UPC2, Sterol uptake control protein 2, Saccharomyces cerevisiae

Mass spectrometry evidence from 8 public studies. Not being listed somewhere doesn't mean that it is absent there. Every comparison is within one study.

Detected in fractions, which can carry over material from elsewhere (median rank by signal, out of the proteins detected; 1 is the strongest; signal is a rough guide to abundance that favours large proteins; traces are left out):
  cultured cells, chromatin; #760 of 4600 (1 study)

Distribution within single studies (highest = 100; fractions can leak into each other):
  fractions of cultured cells: cytosol 100, 3,000 g pellet 56, 1,000 g pellet 38, 24,000 g pellet 34, down to 6,000 g pellet 24

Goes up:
  Saccharomyces cerevisiae cells | 2 h recovery vs YPE growth, wild type | 1.8-fold (n=3)

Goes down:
  chromatin fraction of alpha-factor G1-arrested Saccharomyces cerevisiae cells | Zeocin vs untreated, in wild-type cells | 2.8-fold (n=3)

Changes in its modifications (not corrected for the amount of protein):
  S519 phosphorylation (Q12151): Saccharomyces cerevisiae cells grown in SD medium | heat shock vs exponential growth, both untreated | quantified only in exponential untreated (n=3)
  S519 phosphorylation (Q12151): Saccharomyces cerevisiae BY4741 cells | starvation vs exponential growth | 8.5-fold lower (n=2)
  S585 phosphorylation (Q12151): Saccharomyces cerevisiae BY4741 cells | starvation vs exponential growth | 2.6-fold lower (n=2)
  T122 phosphorylation (Q12151): Saccharomyces cerevisiae cells grown in synthetic dextrose complete medium | rapamycin for 1 h vs untreated, in npr1 deletion cells | 2.9-fold higher (n=3)
  T122 phosphorylation (Q12151): Saccharomyces cerevisiae cells grown in SD medium | heat shock vs exponential growth, both untreated | 2.7-fold lower (n=3)
  T122 phosphorylation (Q12151): Saccharomyces cerevisiae wild-type cells grown in synthetic dextrose complete medium | nitrogen starvation vs exponential growth, wild type | 2-fold higher (n=6)
  T167 phosphorylation (Q12151): Saccharomyces cerevisiae cells grown in synthetic dextrose complete medium | rim15 deletion vs wild type, both treated with rapamycin for 1 h | 2.6-fold lower (n=3)
  T522 phosphorylation (Q12151): Saccharomyces cerevisiae BY4741 cells | starvation vs exponential growth | 3.5-fold lower (n=2)